**MSBP1 Membrane steroid-binding protein 1 in Oryza sativa [Q9FVZ7]**

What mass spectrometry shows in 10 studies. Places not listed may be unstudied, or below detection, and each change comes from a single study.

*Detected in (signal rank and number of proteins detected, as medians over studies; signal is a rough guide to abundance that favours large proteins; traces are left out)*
- seed  #760 of 6000 (1 study)
- seedling  #880 of 4200 (1 study)
- shoot  #1100 of 4300 (1 study)
- shoot (Oryza sativa with Rhizoctonia solani)  #1200 of 4300 (1 study)
- cultured cells  #820 of 1900 (1 study)
- leaf  #1700 of 6800 (6 studies, 340 to 4000)
- anther  #950 of 1700 (1 study)

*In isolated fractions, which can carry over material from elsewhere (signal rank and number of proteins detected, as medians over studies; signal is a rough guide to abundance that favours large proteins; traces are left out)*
- shoot, extracellular vesicles  #490 of 3900 (1 study)
- shoot, extracellular vesicles (Oryza sativa with Rhizoctonia solani)  #560 of 3300 (1 study)

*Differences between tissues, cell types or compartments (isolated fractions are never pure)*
- seed vs leaf — Oryza sativa — 3.2-fold higher (n=3)